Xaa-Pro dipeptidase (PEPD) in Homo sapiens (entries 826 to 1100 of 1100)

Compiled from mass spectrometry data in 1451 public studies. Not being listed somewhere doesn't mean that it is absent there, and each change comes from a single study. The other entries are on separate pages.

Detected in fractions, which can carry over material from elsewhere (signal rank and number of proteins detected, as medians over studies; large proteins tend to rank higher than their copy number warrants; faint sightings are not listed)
  1411H cells, culture medium	no. 160 of 990 (1 study)
  SW480 cells, culture medium	no. 310 of 3700 (2 studies, 250 to 380)
  MHCC97L cells, culture medium	no. 170 of 1100 (1 study)
  HepaRG cells, culture medium	no. 130 of 640 (1 study)
  T cells, extracellular vesicles	no. 120 of 560 (1 study)
  fibroblasts, cytosol	no. 420 of 6100 (1 study)
  bronchoalveolar lavage fluid, depleted of abundant proteins	no. 190 of 1200 (2 studies, 170 to 200)
  engineered vascular tissue, soluble extract	no. 490 of 8100 (1 study)
  myotubes, culture medium	no. 270 of 2500 (1 study)
  glioblastoma cells, culture medium	no. 260 of 2300 (2 studies, 170 to 360)
  HepG2 cells, culture medium	no. 190 of 1100 (1 study)
  BxPC-3 cells, culture medium	no. 290 of 2600 (1 study)
  MIA PaCa-2 cells, soluble fraction	no. 260 of 2000 (1 study)
  RKO cells, culture medium	no. 280 of 2200 (1 study)
  monocyte-derived macrophages, culture medium	no. 190 of 930 (1 study)
  MCF-7 cells, culture medium	no. 150 of 580 (1 study)
  blood plasma, depleted of abundant proteins	no. 180 of 860 (11 studies, middle half 160 to 210)
  retina, lysis buffer extract	no. 440 of 4400 (1 study)
  A549 cells, culture medium	no. 350 of 2900 (2 studies, 200 to 500)
  HEK293 cells, culture medium	no. 240 of 1300 (1 study)
  HEK293 cells, cytosol	no. 310 of 2200 (2 studies, 210 to 420)
  RPE1 cells, DNA-protein cross-links	no. 320 of 2200 (1 study)
  MDA-MB-468 cells, culture medium	no. 330 of 2400 (1 study)
  fibroblasts, culture medium	no. 280 of 1700 (1 study)
  bone marrow mesenchymal stromal cells, culture medium	no. 300 of 1900 (1 study)
  brain microvascular endothelial cells, culture medium	no. 290 of 1700 (1 study)
  colorectal cancer cell lines, culture medium	no. 460 of 4100 (1 study)
  H1650 cells, culture medium	no. 200 of 730 (1 study)
  virions (Human betaherpesvirus 5 with Homo sapiens)	no. 390 of 2800 (1 study)
  adipose-derived mesenchymal stromal cells, culture medium	no. 460 of 3700 (2 studies, 250 to 660)
  blood serum, depleted of abundant proteins	no. 240 of 960 (4 studies, 200 to 310)
  pancreatic ductal adenocarcinoma cells, secretome	no. 430 of 3100 (1 study)
  MDA-MB-231 cells, cytosol	no. 500 of 4200 (1 study)
  3D bone model, culture medium	no. 380 of 2300 (1 study)
  adipocytes, culture medium	no. 320 of 1600 (1 study)
  Brodmann area 39 cortex, sarkosyl-insoluble fraction	no. 290 of 1200 (1 study)
  PC-3 cells, extracellular vesicles	no. 500 of 3600 (1 study)
  circulating angiogenic cells, culture medium	no. 280 of 1100 (1 study)
  U937 cells, culture medium	no. 390 of 2100 (1 study)
  IMR-90 cells, soluble fraction	no. 720 of 7100 (1 study)
  PANC-1 cells, culture medium	no. 460 of 2800 (1 study)
  H522 cells, culture medium	no. 330 of 1300 (1 study)
  MEG-01 cells, secretome	no. 450 of 2300 (1 study)
  MDA-MB-231 cells, culture medium	no. 480 of 2700 (3 studies, 290 to 590)
  H1703 cells, culture medium	no. 310 of 1100 (1 study)
  mesenchymal stromal cells, extracellular vesicles	no. 440 of 2200 (1 study)
  dental pulp stem cells, culture medium	no. 450 of 2300 (1 study)
  Huh7 cells, culture medium	no. 370 of 1400 (1 study)
  lung cancer cell lines, culture medium	no. 660 of 4100 (1 study)
  HUVEC, culture medium	no. 580 of 3100 (1 study)
  HCC4018 cells, culture medium	no. 400 of 1500 (1 study)
  LoVo cells, culture medium	no. 480 of 2100 (1 study)
  MIA PaCa-2 cells, culture medium	no. 550 of 2600 (2 studies, 510 to 590)
  A549 cells, late endosomes (Homo sapiens with Influenza A virus)	no. 920 of 7200 (1 study)
  cancer-associated fibroblasts, culture medium	no. 720 of 4100 (1 study)
  KG-1a cells, SMA-resistant membranes	no. 590 of 2700 (1 study)
  HEK293T cells, lysosomes	no. 610 of 2700 (1 study)
  Jurkat cells, extracellular vesicles	no. 810 of 4600 (1 study)
  COLO 205 cells, culture medium	no. 570 of 2200 (1 study)
  HEK293 cells, soluble fraction	no. 790 of 4300 (1 study)
  brain white matter, myelin	no. 820 of 4600 (1 study)
  seminal plasma, extracellular vesicles	no. 580 of 2200 (1 study)
  pancreatic stellate cells, culture medium	no. 560 of 2100 (1 study)
  stem cells from human exfoliated deciduous teeth, culture medium	no. 570 of 2100 (1 study)
  engineered vascular tissue, ECM-enriched extract (guanidine)	no. 1100 of 7800 (1 study)
  pancreatic cancer cell lines, culture medium	no. 800 of 4100 (1 study)
  glomerulus, cellular fraction	no. 600 of 2300 (1 study)
  MDA-MB-231 cells, sheddome supernatant	no. 570 of 2100 (1 study)
  iPSC-derived astrocytes, culture medium	no. 710 of 3100 (1 study)
  iPSC-derived astrocytes, extracellular vesicles	no. 790 of 3600 (1 study)
  urine, extracellular vesicles	no. 690 of 2800 (2 studies, 680 to 700)
  HNSCC cell lines, culture medium	no. 730 of 3000 (1 study)
  HT-29 cells, culture medium	no. 620 of 2200 (1 study)
  HCT116 cells, culture medium	no. 650 of 2400 (1 study)
  KM12L4a cells, culture medium	no. 730 of 2700 (1 study)
  HEK293F cells, cytoplasm	no. 1100 of 5700 (1 study)
  colorectal cancer organoids, culture medium	no. 890 of 3700 (1 study)
  amniotic fluid, extracellular vesicles	no. 940 of 4100 (2 studies, 830 to 1000)
  HCT116 cells, cytoplasm	no. 880 of 3200 (1 study)
  white matter, extracellular vesicles	no. 920 of 3500 (1 study)
  Huh7 cells, cytoplasm	no. 1200 of 5700 (1 study)
  retina, RIPA buffer extract	no. 1100 of 4600 (1 study)
  spinal cord, synaptoneurosomes	no. 1200 of 5500 (1 study)
  hippocampus, lysis buffer extract	no. 1100 of 4300 (1 study)
  vascular smooth muscle cells, extracellular vesicles	no. 1100 of 3900 (1 study)
  naive pluripotent stem cells, chromatin	no. 1400 of 5600 (1 study)
  HBEC34-KT cells, culture medium	no. 1400 of 5000 (1 study)
  A549 cells, early endosomes (Homo sapiens with Influenza A virus)	no. 2000 of 7400 (1 study)

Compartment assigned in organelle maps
  cytosol	U2OS cells, Flp-In 293 cells, HFFF2 cells, HEK293 cells, SGBS adipocytes, SGBS preadipocytes, iNeurons, iPSC-CMs, CFBE41o- cells, A549 cells

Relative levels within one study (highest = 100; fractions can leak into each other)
  HCC70 cells 100, HCC1937 cells 91, HCC1187 cells 76, HCC1954 cells 67, down to SK-BR-3 cells 48
  MDA-MB-157 cells 100, HCC1143 cells 81, BT-20 cells 74, HCC38 cells 67, down to MCF7 cells 42
  HCC1599 cells 100, SUM185PE cells 63, MDA-MB-231 cells 50, HCC1937 cells 50, down to MDA-MB-453 cells 37
  cortical neurons 100, induced pluripotent stem cells 74, neural progenitor cells 42
  foreskin fibroblasts 100, embryoid bodies 69, induced pluripotent stem cells 52
  induced pluripotent stem cells 100, RKO cells 77, HT-29 cells 44
  ECRF24 cells 100, ACHN cells 57, A-498 cells 50, Caki-2 cells 49, down to Caki-1 cells 36
  SET-2 cells 100, KG-1a cells 86, HEL92.1.7 cells 75, UT-7 cells 59, down to OCI-AML2 cells 7
  G-361 cells 100, SH-4 cells 54, SK-MEL-3 cells 33, A375 cells 28, down to SK-MEL-1 cells 23
  BE-13 cells 100, MOLT-16 cells 90, PEER cells 89, Kasumi-10 cells 83, down to COG-LL-394h cells 35
  TT cells 100, COR-L24 cells 89, SU.86.86 cells 52, KYSE-270 cells 22
  foreskin fibroblasts 100, embryonic stem cells 40, 2102Ep cells 31
  SK-N-AS cells 100, HEK293T cells 46, CAL-33 cells 22, Jurkat cells 17
  U2OS cells 100, HEK293T cells 83, RPE1 cells 54, HCT116 cells 50
  HuH-1 cells 100, PLC/PRF/5 cells 82, Hep3B cells 81, Huh7 cells 66, down to PH5CH hepatocytes 23
  LPS141 cells 100, SK-MEL-2 cells 88, BLM cells 81, NCI-H2030 cells 53, down to K562 cells 15
  Panc 10.05 cells 100, PANC-1 cells 60, MIA PaCa-2 cells 54, HPAC cells 52, down to AsPC-1 cells 41
  HepG2 cells 100, A549 cells 81, HEK293 cells 49, U2OS cells 45, down to K562 cells 12
  HuH-1 cells 100, PLC/PRF/5 cells 81, Hep3B cells 81, Huh7 cells 66, down to PH5CH cells 23
  fractions of blood plasma: whole 100, depleted of abundant proteins 78, extracellular vesicles 42
  KURAMOCHI cells 100, CaOV3 cells 78, OVSAHO cells 71, NIH:OVCAR-3 cells 69, down to A2780 cells 27
  red blood cells 100, reticulocytes 38, bone marrow reticulocytes 37
  fractions of neural stem cells: cytosol 100, whole 93, nucleus 19
  MOLM-16 cells 100, NOMO-1 cells 23, K562 cells 13
  MDA-MB-231 cells 100, BT-549 cells 72, MCF10A cells 22
  terminal ileum 100, proximal colon 3, distal colon 3
  fractions of MDA-MB-231 cells: large extracellular vesicles 100, motile vesicles 57, blebbisomes 53, small extracellular vesicles 18

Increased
  6 Gy irradiation (48 h) vs untreated, in PBRM1 knockout cells — human 1BR3-hTERT immortalized fibroblasts — 1.3x (n=2)
  24 h after induction vs uninduced, both DMSO vehicle — chromatin fraction of human BLaER1 cells — 2.2x (n=3)
  4 months after COVID-19 vs acute phase — serum from human adults depleted of abundant proteins — 1.6x (n=16)
  BT-549 triple-negative breast cancer cells vs non-tumorigenic MCF-10A cells — human BT-549 breast cancer cells vs human MCF-10A breast epithelial cells — 3.4x (n=9)
  SARS-CoV-2 infection (24 h) vs mock — human Calu-3 cells — 1.8x (n=3)
  hESC-macrophage engraftment vs no macrophages, day 3 — engineered cardiac microtissues from human embryonic stem cell-derived cardiomyocytes and fibroblasts — 2.5x (n=7)
  hESC-macrophage engraftment vs no macrophages, day 14 — engineered cardiac microtissues from human embryonic stem cell-derived cardiomyocytes and fibroblasts — 1.7x (n=9)
  subarachnoid hemorrhage vs control — cerebrospinal fluid from human patients — 1.8x (n=4)
  neurons vs neural progenitor cells — cortical neurons differentiated from human induced pluripotent stem cells vs neural progenitor cells differentiated from human induced pluripotent stem cells — 2.3x (n=6)
  cortical organoids (BrainPhys medium) vs undifferentiated iPSCs — 10-week cortical organoids differentiated from human induced pluripotent stem cells vs human induced pluripotent stem cells (UCLiOO017-A-1 line) — 2.8x (n=3)
  conversion into adipocyte-like cells vs non-converted fibroblasts — normal human dermal fibroblasts cultured in vitro — 1.7x (n=6)
  3D bioreactor vs 2D plate culture, exomeres — conditioned medium of human DiFi colorectal cancer cells — 2x (n=3)
  invasive carcinoma vs FOXJ1-negative epithelium — laser-microdissected epithelial cells from human fallopian tube lesions and high-grade serous carcinoma — 1.7x (n=6)
  chloroquine vs untreated, both DDI2 knockout — human Hap1 cells — 1.6x (n=2)
  gefitinib-resistant HCC827/GR vs parental HCC827 — human HCC827 lung adenocarcinoma cells — 2.4x (n=3)
  MG132 vs DMSO in cysteine-free medium — human HEK293T cells — 1.8x (n=4)
  14 days on 3D PDMS scaffolds vs day 0 — CD34-positive hematopoietic stem cells from mobilized peripheral blood of healthy donors, expanded in vitro — 2.4x (n=4)
  day 12 of hepatogenic differentiation vs day 0 undifferentiated — human induced pluripotent stem cells undergoing hepatogenic differentiation — 3.4x (n=4)
  day 12 of HC3X differentiation vs day 0 undifferentiated — human induced pluripotent stem cells undergoing hepatogenic differentiation — 4.4x (n=4)
  day 20 of HC3X differentiation vs day 0 undifferentiated — human induced pluripotent stem cells undergoing hepatogenic differentiation — 1.8x (n=4)
  sodium butyrate plus IL-5 (5 days) vs undifferentiated — human HL-60 clone 15 cells — 1.5x (n=4)
  PSTK knockout vs wild type, both treated with BSO — human HT-1080 cells — 1.5x (n=5)
  ionizing radiation-induced senescence vs proliferating cells — human hTERT RPE-1 retinal pigment epithelial cells — 1.6x (n=4)
  SARS-CoV infection (48 h) vs mock — human Huh7 hepatoma cells — 1.4x (n=3)
  dengue virus 2 infection vs mock, in empty-vector control cells — human Huh7.5 hepatoma cells transduced with lentivirus — 1.6x (n=5)
  day 7 vs day 0 of differentiation — human imBMEP-A immortalized bone marrow erythroid progenitor cells — 1.7x (n=8)
  induced hepatocytes vs iPSCs, both control — induced hepatocytes differentiated from human iPSCs in culture vs human induced pluripotent stem cells — 1.5x (n=5)
  day 2 vs day 0 of neuronal differentiation — H9 human embryonic stem cells differentiating into induced neurons by NGN2 induction — 2.2x (n=2)
  day 4 vs day 0 of neuronal differentiation — H9 human embryonic stem cells differentiating into induced neurons by NGN2 induction — 1.5x (n=2)
  day 3 of neuronal differentiation vs undifferentiated iPSCs — human KOLF2.1J iPSCs differentiated into neurons in culture — 1.6x (n=5)
  day 21 of differentiation vs day 0 iPSCs — human Ff-I01 iPSCs differentiated into hepatocyte-like cells in 2D culture — 2.9x (n=3)
  basal-out suspension culture vs Matrigel culture, both in differentiation medium for 6 days — human jejunal enteroids derived from adult stem cells — 2.4x (n=4)
  apical-out suspension culture vs Matrigel culture, both in differentiation medium for 6 days — human jejunal enteroids derived from adult stem cells — 6.2x (n=4)
  imatinib-resistant ImR vs parental K562, both drug-free — human K562 chronic myeloid leukemia cells and their imatinib-resistant derivative ImR — 1.8x (n=4)
  imatinib vs untreated in K562 — human K562 chronic myeloid leukemia cells and their imatinib-resistant derivative ImR — 1.3x (n=4)
  differentiation day 2 (48 h) vs proliferating myoblasts (day -1) — immortalized human KM155C25 skeletal muscle satellite cells — 1.3x (n=3)
  bicalutamide-resistant vs parental — human LNCaP prostate cancer cells grown as 3D organoids in matrix — 1.6x (n=4)
  apalutamide-resistant vs parental — human LNCaP prostate cancer cells grown as 3D organoids in matrix — 2x (n=4)
  M1 macrophages vs monocytes — monocyte-derived myeloid cells from healthy human blood donors vs monocytes from healthy human blood donors — 1.6x (n=3)
  M2 macrophages vs monocytes — monocyte-derived myeloid cells from healthy human blood donors vs monocytes from healthy human blood donors — 1.9x (n=3)
  TGF-β1 (10 days) vs untreated — human MCF10A cells — 1.5x (n=2)
  MDA-MB-231 triple-negative breast cancer cells vs non-tumorigenic MCF-10A cells — human MDA-MB-231 breast cancer cells vs human MCF-10A breast epithelial cells — 4.5x (n=9)
  pomalidomide (24 h) vs DMSO — human MM.1S multiple myeloma cells — 1.5x (n=2)
  YKL-06-102 (24 h) vs DMSO — human MM.1S multiple myeloma cells — 1.5x (n=2)
  M2c (M-CSF, then IL-10) vs M1 (GM-CSF, then LPS and IFN-γ) — primary human monocyte-derived macrophages differentiated in vitro from blood CD14+ monocytes — 2.2x (n=4)
  RMC-7977 (168 h) vs DMSO — human PANC-1 pancreatic cancer cells — 1.8x (n=3)
  sotorasib plus JWJ-01-306 vs sotorasib alone (5 days) — human pancreatic ductal adenocarcinoma cells — 1.5x (n=3)
  day 59 duct-like organoids vs day 13 pancreatic progenitors — pancreatic cells differentiated in vitro from human embryonic stem cell line HUES8 — 1.4x (n=3)
  erythrocytes vs circulating reticulocytes — human erythrocytes isolated from peripheral blood vs human circulating reticulocytes isolated from peripheral blood — 2.7x (n=4)
  day 18 vs day 0 of neuronal induction, 2D culture — human ReNcell neural stem cells differentiated into neurons — 1.5x (n=2)
  FLCN knockout vs FLCN wild-type — human RPTEC/TERT1 renal proximal tubular epithelial cells — 2.5x (n=3)
  differentiation for 10 days vs undifferentiated, wild type — human SH-SY5Y neuroblastoma cells — 2.1x (n=3)
  Sjögren's syndrome dry eye vs healthy subjects — tear fluid collected on Schirmer strips from human adults — 2.2x (n=6)
  early-onset Alzheimer's disease vs age-matched cognitively unimpaired younger controls — post-mortem middle temporal lobe grey matter from human donors — 1.8x (n=11)
  TNF plus cycloheximide (24 h) vs before treatment — culture supernatant of human THP-1 cells — 2x (n=4)
  PMA-differentiated M0 macrophages vs undifferentiated THP-1 monocytes — PMA-differentiated human THP-1 macrophages vs human THP-1 cells — 1.5x (n=3)
  etoposide-resistant WERI-ETOR vs parental WERI-RB1 — human WERI-RB1 retinoblastoma cells — 1.9x (n=5)

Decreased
  PeS-9 (4 µM, 48 h) vs DMSO vehicle — human 22Rv1 prostate cancer cells — 1.8x (n=3)
  about 31-33 weeks vs about 20 weeks of gestation — albumin-depleted amniotic fluid from pregnant women — 1.7x (n=7)
  term vs second trimester gestation — extracellular vesicles isolated from human amniotic fluid — 2.8x (n=6)
  ulcerative colitis affected area vs control — ascending colon biopsies from pediatric patients — 1.8x (n=30)
  HIV-1 and SARS-CoV-2 co-infection vs mock — primary human brain astrocytes cultured from healthy cortical tissue — 1.4x (n=3)
  rare dermatological genetic disease patients vs control patients — blood plasma from adult human patients with a rare dermatological genetic disease vs blood plasma from adult human control patients — 2.1x (n=5)
  subacute spinal cord injury vs uninjured — blood plasma of adult humans — 1.5x (n=15)
  adipogenic differentiation (14 days) vs undifferentiated — human bone marrow-derived mesenchymal stromal cells expanded in culture — 2.1x (n=5)
  3D culture vs 2D culture — human C3A hepatocellular carcinoma cells — 2.3x (n=3)
  cysteine vs untreated — human cultured cells — 1.7x (n=3)
  neoplastic parenchyma vs histologically healthy acinar parenchyma — microdissected parenchymal regions of pancreas from pancreatic ductal adenocarcinoma patients — 1.8x (n=9)
  HA-tagged Orf9b expression vs mock, in TOM70 knockdown cells — human HEK293 cells grown on galactose medium — 1.7x (n=4)
  cPDS vs untreated — human HEK293T cells — 1.6x (n=5)
  HNF4A DNA-binding domain deletion vs wild type, at day 9 — hepatic progenitor cells (day 9 of differentiation) derived from human embryonic stem cells — 4x (n=4)
  HNF4A DNA-binding domain deletion vs wild type, at day 16 — immature hepatocytes (day 16 of differentiation) derived from human embryonic stem cells — 2.2x (n=4)
  MG132 (from 2 h after infection) vs no MG132, in vaccinia virus infection at 12 h — human HFFF-TERT fibroblasts — 1.3x (n=3)
  iPSC 201B7 vs parental dermal fibroblasts — human induced pluripotent stem cells 201B7 vs human dermal fibroblasts HDF1388 in culture — 2x (n=3)
  JC polyomavirus infection (day 21) vs mock infection — small extracellular vesicles from the supernatant of human iPSC-derived astrocytes — 1.9x (n=4)
  day 60 vs day 5 of maturation, wild type — human iPSC-derived cardiomyocytes — 1.7x (n=3)
  HSV-1 (MOI 1, 5 days) vs mock infection — human iPSC-derived (KOLF2.1J) neurons differentiated for 21 days — 1.5x (n=3)
  day 4 of differentiation vs day 0 iPSCs — human Ff-I01 iPSCs differentiated into hepatocyte-like cells in 2D culture — 1.5x (n=2)
  day 7 of differentiation vs day 0 iPSCs — human Ff-I01 iPSCs differentiated into hepatocyte-like cells in 2D culture — 2.9x (n=3)
  day 9 of differentiation vs day 0 iPSCs — human Ff-I01 iPSCs differentiated into hepatocyte-like cells in 2D culture — 1.9x (n=3)
  day 11 of differentiation vs day 0 iPSCs — human Ff-I01 iPSCs differentiated into hepatocyte-like cells in 2D culture — 1.5x (n=3)
  chronic BRAF-inhibitor resistant vs parental, both DMSO-treated — human K029A melanoma cells — 2.9x (n=3)
  LNCaP prostate cancer cells vs benign RWPE-1 cells, both in MEM — human LNCaP prostate cancer cells vs human RWPE-1 benign prostate epithelial cells — 1.5x (n=3)
  ruxolitinib vs untreated, both in hypoxia (1% O2) — mitochondria isolated from human MCF-7 cells — 2.9x
  tamoxifen-resistant (TAMR) vs parental, both serum-starved and unstimulated — human MCF7 breast cancer cells — 2.6x (n=3)
  tamoxifen-resistant (TAMR) cells with 4-hydroxytamoxifen vs parental cells in normal medium — human MCF7 breast cancer cells — 1.5x (n=3)
  interferon gamma (M1 polarisation) vs M-CSF-only control — surface proteins of human monocyte-derived macrophages differentiated in culture from CD14+ blood monocytes — 1.8x (n=2)
  M1 polarization (LPS + IFN-gamma) vs M2 polarization (IL-4 + IL-13) — in vitro polarized macrophages derived from blood monocytes of healthy donors — 1.7x (n=3)
  neural progenitor cells vs pluripotent stem cells — neural progenitor cells differentiated from human induced pluripotent stem cells vs human induced pluripotent stem cells — 1.8x (n=6)
  day 21 neural stem cells vs day 0 iPSCs — 3D neural stem cell spheroids derived from human SBAD2 iPSCs by neural induction vs human SBAD2 induced pluripotent stem cells — 1.7x (n=5)
  500 nM brequinar (7 days) vs DMSO — human PaTu-8902 pancreatic cancer cells — 1.5x (n=3)
  long-term zinc treatment vs untreated — human PC-3 prostate cancer cells — 1.5x (n=3)
  olaparib plus abiraterone (24 h) vs untreated — patient-derived organoids from metastatic prostate cancer (line B110L) — 2.1x (n=2)
  olaparib plus abiraterone vs olaparib alone (24 h) — patient-derived organoids from metastatic prostate cancer (line B110L) — 1.9x (n=2)
  retinoic acid in 10% FBS for 6 days vs undifferentiated — human SH-SY5Y neuroblastoma cells — 1.9x (n=3)
  retinoic acid then retinoic acid plus TPA in 10% FBS for 6 days vs undifferentiated — human SH-SY5Y neuroblastoma cells — 1.8x (n=3)
  retinoic acid in 3% FBS for 6 days vs undifferentiated — human SH-SY5Y neuroblastoma cells — 1.7x (n=3)
  retinoic acid then retinoic acid plus TPA in 3% FBS for 6 days vs undifferentiated — human SH-SY5Y neuroblastoma cells — 1.5x (n=3)
  2 days after wounding vs 1 day after wounding — full-thickness skin biopsies from leg wounds of healthy older adults — 1.5x (n=14)
  7 days after wounding vs 1 day after wounding — full-thickness skin biopsies from leg wounds of healthy older adults — 1.6x (n=14)
  PRDX6 knockout vs wild type — human SNU475 hepatocarcinoma cells — 1.9x (n=4)
  leiomyosarcoma vs undifferentiated pleomorphic sarcoma — formalin-fixed paraffin-embedded soft tissue sarcoma tumours from patients — 1.9x (n=10)
  synovial sarcoma vs undifferentiated pleomorphic sarcoma — formalin-fixed paraffin-embedded soft tissue sarcoma tumours from patients — 2.3x (n=8)
  periprosthetic joint infection vs non-infectious arthroplasty failure — sonicate fluid from arthroplasty components removed at revision surgery from people — 2.2x (n=24)
  oxaliplatin vs untreated, both with OGT knockdown — human SW620 colorectal cancer cells — 2.8x (n=3)
  SW620 vs SW480 cells — human SW620 colorectal adenocarcinoma cells vs human SW480 colorectal adenocarcinoma cells — 1.6x (n=3)
  chronic vs acute stimulation at day 8 — in vitro stimulated primary human T cells — 4x (n=3)
  CPSF6 knockdown vs non-silencing control, both at 32 °C — human U-2 OS osteosarcoma cells — 1.5x (n=4)
  CPSF6 knockdown vs non-silencing control, both at 39 °C — human U-2 OS osteosarcoma cells — 1.6x (n=4)
  TBXT-inhibiting DARPin D4 vs control DARPin E3_5, both with non-targeting sgRNA — human UM-Chor1 chordoma cells expressing Cas9 — 1.7x (n=3)
  TBXT-inhibiting DARPin D4 vs control DARPin E3_5, both with IGFBP3 knockout — human UM-Chor1 chordoma cells expressing Cas9 — 1.5x (n=3)
  reconditioning with whole blood vs decellularized — tissue-engineered human veins — 1.5x (n=15)

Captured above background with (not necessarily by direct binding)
  3xFLAG-AMBRA1 pull-down vs 3xFLAG alone — anti-FLAG pull-downs from human CHLA-266 atypical teratoid rhabdoid tumor cells — 5.6x (n=5)
  RPN1-biotin pull-down vs untagged wild-type control, not cross-linked — streptavidin pull-downs from human HCT116 cells — 3x (n=2)
  alkyne probe ABP816 pull-down vs DMSO — streptavidin pull-downs of probe-labelled HEK293 cell lysate — quantified only in Probe ABP816 (n=3)
  probe CQ73 vs DMSO without probe — neutravidin pull-downs of click-biotinylated lysates from human HEK293T cells — 12x (n=2)
  NUDT5-3xFlag pull-down vs untagged control pull-down — anti-FLAG pull-downs from human HEK293T cells — 2.3x (n=3, technical repeats)
  NUDT5 Y74F-3xFlag pull-down vs untagged control pull-down — anti-FLAG pull-downs from human HEK293T cells — 2.6x (n=3, technical repeats)
  3D spheres enriched for cancer stem cells vs adherent 2D culture — primary high-grade serous ovarian cancer cells derived from patient ascites and cultured ex vivo — 1.8x (n=10)

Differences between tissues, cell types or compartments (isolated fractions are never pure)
  embryonal carcinoma cells vs foreskin fibroblasts — Homo sapiens — 3x lower (n=3)
  late vs early endosomes, infected without amphotericin B — Homo sapiens A549 cells — 2.7x higher (n=3)
  density fraction 4 (endo-lysosomal-enriched EVs) vs fraction 1 (plasma membrane-enriched EVs) — extracellular vesicles isolated by density gradient from postmortem brain tissue of individuals with Alzheimer's disease — 1.8x lower (n=8)
  density fraction 7 (mitochondria-enriched EVs) vs fraction 4 (endo-lysosomal-enriched EVs) — extracellular vesicles isolated by density gradient from postmortem brain tissue of individuals with Alzheimer's disease — 1.6x lower (n=8)
  density fraction 8 vs fraction 1 — extracellular vesicles isolated by density gradient from postmortem brain tissue of individuals with Alzheimer's disease — 3.3x lower (n=5)
  immune-enriched vs tumor-enriched cellular neighborhood — archival FFPE triple-negative breast cancer tissue, laser-microdissected cellular neighborhoods — 2x higher (n=4)
  CAF secretome vs colorectal cancer cell secretome — Homo sapiens culture medium — 1.4x lower (n=9)
  nucleus vs cytosol, resting cells — Homo sapiens CD4+ T cells — 3.7x lower (n=3)
  membrane/organelle fraction vs cytosol, resting cells — Homo sapiens CD4+ T cells — 2.8x lower (n=3)
  CD8+ T cells vs B cells — Homo sapiens — 2.3x higher (n=4)
  isolated cerebral vessels vs bulk cortical tissue — cortical brain tissue of healthy adult humans — 6.3x lower (n=4)
  nucleus vs cytoplasm in mock-infected cells — Homo sapiens cultured cells — 23x lower (n=4)
  cultured fibroblasts vs cultured keratinocytes — Homo sapiens — 5.9x higher (n=5)
  exomeres vs extracellular vesicle pellet, 2D culture — conditioned medium of human DiFi colorectal cancer cells — quantified only in Exomere 2D (n=3)
  supermeres vs extracellular vesicle pellet, 2D culture — conditioned medium of human DiFi colorectal cancer cells — quantified only in Supermere 2D (n=3)
  embryonic stem cells vs foreskin fibroblasts — Homo sapiens — 2.4x lower (n=3)
  fibroblasts vs iPSCs — Homo sapiens — 1.9x higher (n=3)
  nuclear vs cytoplasmic fraction, mock-infected — Homo sapiens foreskin fibroblasts — 14x lower (n=3)
  yellow vs red HAVOC partition — FFPE IDH-wild-type glioblastoma tissue sections — 3.3x higher (n=3)
  immortalized HCMEC/D3 cells vs primary HBMVEC — Homo sapiens — 1.6x lower (n=3)
  HCT116 vs HCT15 cells, both with BSA vehicle — Homo sapiens — 1.7x lower (n=6)
  nuclear fraction vs cytoplasmic fraction — Homo sapiens HEK293F cells — quantified only in cytoplasm input (n=4)
  HepG2 cells vs PH5CH hepatocytes — Homo sapiens — 2.5x higher (n=3)
  HLE cells vs PH5CH hepatocytes — Homo sapiens — 1.9x higher (n=3)
  HT-29 cells vs iPSCs — Homo sapiens — 2.2x lower (n=3)
  Huh-7 Lunet hepatoma cells vs HEK293 cells — Homo sapiens — 1.7x higher (n=4)
  neurites vs somata, wild-type ZNF804A — Homo sapiens iPSC-derived cortical neurons — 1.9x higher (n=5)
  CD44-negative GLAST-negative oligodendrocyte-like cells vs CD44-positive GLAST-positive astrocyte-like cells — sorted cells of the IDH1-mutant astrocytoma-derived line LGG275 after growth factor withdrawal — 1.7x lower (n=3)
  MCF-7 vs HEK293 cells — Homo sapiens — 2.2x lower (n=3)
  MoVes vs small EVs — extracellular vesicles from human MDA-MB-231 breast cancer cells — 2.9x higher (n=3)
  extracellular vesicle fraction vs soluble factor fraction — serum-free conditioned medium of human MRC5 lung fibroblasts — 4.6x lower (n=5)
  nucleus vs whole cell input — human neural stem cells — 3.7x lower (n=4)
  nucleus vs cytosol — human neural stem cells — 4.3x lower (n=4)
  stroma vs tumor epithelium — Homo sapiens — 1.9x higher (n=15)
  PC3 vs 22RV1 cells, both vehicle controls in full medium — Homo sapiens — 4.2x higher (n=2)
  RKO cells vs iPSCs — Homo sapiens — 1.3x lower (n=3)
  small extracellular vesicles vs cell lysate — human SW480 colorectal cancer cells — 1.8x lower (n=3)
  large extracellular vesicles vs cell lysate — human SW480 colorectal cancer cells — 1.6x lower (n=3)
  white matter vs cortex in control brain — laser-microdissected formalin-fixed post-mortem human brain tissue — 1.9x higher (n=3)

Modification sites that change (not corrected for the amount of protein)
  T487 phosphorylation (P12955): 10% serum (10 min) vs untreated — human cardiac myocytes (HCM) in culture — 9.8x higher (n=4)